**TBPH – TAR DNA-binding protein 43, Drosophila melanogaster [Q8SXP8]**

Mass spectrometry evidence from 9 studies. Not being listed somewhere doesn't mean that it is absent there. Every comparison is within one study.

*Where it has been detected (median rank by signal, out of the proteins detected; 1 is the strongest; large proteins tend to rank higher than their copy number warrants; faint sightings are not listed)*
- testis	rank 970 of 5700 (1 study)
- head	rank 2600 of 5300 (3 studies, 2500 to 3600)
- larva	rank 2600 of 5000 (1 study)
- S2R+ cells	rank 2500 of 4200 (1 study)
- prepupa	rank 3200 of 6900 (1 study)

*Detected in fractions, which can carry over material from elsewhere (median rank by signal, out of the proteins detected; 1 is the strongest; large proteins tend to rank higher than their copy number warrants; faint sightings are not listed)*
- L2-4 cells, chromatin	rank 890 of 3400 (1 study)

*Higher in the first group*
- heterozygous atg2 mutation vs mtDNA mutator alone — whole third instar Drosophila melanogaster larvae — 1.8-fold (n=4)

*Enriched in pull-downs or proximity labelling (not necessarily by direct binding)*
- poly(I:C) vs poly(C) — nucleic acid affinity pull-downs from lysates of Drosophila melanogaster S2 cells — 3.2-fold (n=4)